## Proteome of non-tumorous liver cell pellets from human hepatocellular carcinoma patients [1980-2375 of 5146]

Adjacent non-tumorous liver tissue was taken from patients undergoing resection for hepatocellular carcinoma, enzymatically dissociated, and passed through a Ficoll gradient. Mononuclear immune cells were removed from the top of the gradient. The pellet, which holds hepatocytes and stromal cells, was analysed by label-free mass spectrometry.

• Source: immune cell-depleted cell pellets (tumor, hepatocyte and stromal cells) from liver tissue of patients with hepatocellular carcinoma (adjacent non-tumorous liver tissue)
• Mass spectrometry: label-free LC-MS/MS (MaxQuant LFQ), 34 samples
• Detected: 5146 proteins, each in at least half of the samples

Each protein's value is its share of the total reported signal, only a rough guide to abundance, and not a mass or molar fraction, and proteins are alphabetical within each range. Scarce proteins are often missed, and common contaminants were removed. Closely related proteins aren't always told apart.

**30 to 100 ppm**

• ABRACL
• ACP2
• AHSA1
• ANGPTL6
• APOL3
• ARFGAP2
• ASCC3
• CARHSP1
• CD14
• CD44
• CDC42BPB
• CFHR1
• COPS6
• CORO7
• CSNK1A1
• CSNK2A2
• CUL5
• CXCL12
• CYBC1
• DHRS3
• DHRS7B
• DNAJB12
• DNAJC8
• DOCK2
• DYNC1LI1
• EEA1
• EIF2B5
• EIF3G
• ESRP2
• FN3KRP
• FNDC3A
• FNTA
• FOLR2
• GATAD2B
• GGCT
• GLRX3
• GORASP2
• H1-10
• HIGD1A
• HMGB2
• HTT
• IGHG4
• IGKV2-28/IGKV2D-28
• KGD4
• KHSRP
• KIF13B
• KYAT1
• LAMC1
• LIN7C
• M6PR
• MCTS1
• MEMO1
• MIA2
• MON2
• MPI
• MPRIP
• MRPS27
• MTAP
• MYO1F
• NAGS
• NBEAL1
• NDUFS6
• NEK9
• NIBAN2
• NUP160
• PCYOX1L
• PDE12
• PDHX
• PECAM1
• PHKG2
• PLIN3
• PNPLA6
• PRPF6
• PSMB10
• PTPN23
• RAB32
• RALA
• RHOG
• SART3
• SCRN2
• SDF2L1
• SDR39U1
• SERPINF2
• SIAE
• SIRT3
• SKIC2
• SMARCC2
• SMC1A
• SNRPA
• SNRPF
• SRP14
• SSRP1
• STAT5B
• STAT6
• STXBP2
• SULT1E1
• SUPV3L1
• TAT
• TGFB1I1
• TMEM70
• TRAM1
• TUBB2B
• TXNDC12
• UFC1
• USP15
• VPS13C
• VWF
• WDR82
• XPNPEP1

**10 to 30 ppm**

• AARSD1
• AASDHPPT
• ABCB8
• ABCC2
• ABCC3
• ADRM1
• AFM
• AGPAT2
• AGPAT5
• AKAP1
• ALG5
• APPL1
• ARF5
• ARHGAP35
• ARMCX3
• ARPC5L
• ATG7
• ATP2B4
• ATP6V0D1
• ATPAF1
• AUH
• B4GALT4
• BCLAF1
• BLMH
• BPI
• C1QA
• C4BPB
• C8A
• C8G
• CA5A
• CAD
• CASP1
• CBX3
• CCDC93
• CD5L
• CENPV
• CFHR5
• CIAO1
• CLCC1
• CLEC3B
• CLEC4G
• CLIC2
• CLINT1
• CLPB
• CLPP
• CMA1
• CNN2
• COL4A2
• COLGALT1
• COPS3
• COPZ1
• CPA3
• CROT
• CRYAB
• CSK
• CTNNBL1
• CYBA
• CYFIP2
• CYP2J2
• CYP7B1
• DAP3
• DCAF11
• DDAH2
• DDX18
• DENND10/DENND10P1
• DERL1
• DHX29
• DIAPH2
• DMD
• DPP9
• EFEMP1
• EIF1/EIF1B
• EIF2AK2
• EIF2B3
• EIF4H
• ELAC2
• ELMO1
• ENPEP
• ENPP1
• EPB41L5
• ERAP2
• EXOC4
• F13A1
• FAF2
• FAM98B
• FGL1
• FKBP3
• FKBP8
• FMNL1
• FUBP1
• FUBP3
• FUCA1
• GBF1
• GCHFR
• GCSH
• GNA13
• GNAI3
• GPHN
• GPNMB
• GSTA3
• GSTA4
• GSTT2B/GSTT2
• GYG1
• HAX1
• HK3
• HLA-C
• HLA-DPA1
• HMBS
• HMOX1
• HNRNPAB
• HS1BP3
• HSCB
• HSD17B7
• HSP90AB2P
• HSPH1
• IFIT5
• IGKV3-20
• IGLL5/IGLC1
• IGSF8
• IPO4
• ITIH3
• KANK2
• LAMB2
• LARP1
• LBR
• LCN2
• LGALS8
• LGALS9
• LGMN
• LIMA1
• LMF2
• LMO7
• LNPEP
• LPGAT1
• LRG1
• MACROH2A2
• MAN2B1
• MAN2C1
• MAP1A
• MAP2K1
• MCAT
• MFAP5
• MIA3
• MIX23
• MMP9
• MMS19
• MRPL1
• MRPL15
• MRPL19
• MRPL39
• MRPL9
• MRPS22
• MRPS5
• MSMO1
• MT-ND2
• MT2A
• MTOR
• MX1
• MYG1
• NAGA
• NAT10
• NAXD
• NCKAP1L
• NDUFB1
• NDUFB3
• NID1
• NIPSNAP2
• NLRX1
• NRDC
• NUCB2
• NUDT16
• NUDT16L1
• NUDT9
• NUP93
• ODR4
• PABPN1/BCL2L2
• PAFAH2
• PARP10
• PARP14
• PCNA
• PCTP
• PDS5A
• PELP1
• PEMT
• PEX19/DCAF8
• PEX3
• PFDN2
• PITHD1
• PKP2
• PLCG2
• PLGRKT
• PLIN2
• PLOD1
• PLOD3
• PNKD
• POSTN
• PPM1F
• PPP2R5D
• PPP3CA
• PPP5C
• PPP6C
• PSMB9
• PSMD10
• PSMD9
• PTCD3
• PTER
• PTRH2
• PXN
• RAB35
• RABGGTA
• RAI14
• RANBP1
• RANGAP1
• RAP1GDS1
• RASA4/RASA4B
• RBBP7
• RBKS
• RBM25
• RCC1
• RDH14
• RHOT2
• RMDN1
• RMND1
• RNASE2
• RNASET2
• ROCK2
• RPS28
• RTN1
• RUSF1
• SAE1
• SCO2
• SCPEP1
• SEC23B
• SEC62
• SF3A2
• SH3BGRL
• SHTN1
• SKIC8
• SLC35A4
• SLC35D1
• SLC38A3
• SLC39A11
• SLC39A14
• SMARCA2
• SMARCA5
• SMC3
• SMS
• SMU1
• SNRNP40
• SNRPG/SNRPGP15
• SORBS1
• SORBS3
• STAB2
• SULT1A2
• SYPL1
• TAF15
• TBC1D15
• TBC1D9B
• TFRC
• THOP1
• TINAGL1
• TJP2
• TK2
• TM7SF2
• TMCO1
• TMED1
• TMEM214
• TMPO
• TRMT11
• U2SURP
• UBE2K
• UBE2M
• UBE4A
• UBTF
• UFM1
• UFSP2
• UGT1A7
• UNC45A
• UQCR10
• UROD
• USP24
• USP47
• VPS25
• VPS33A
• YARS2
• YES1
• ZFPL1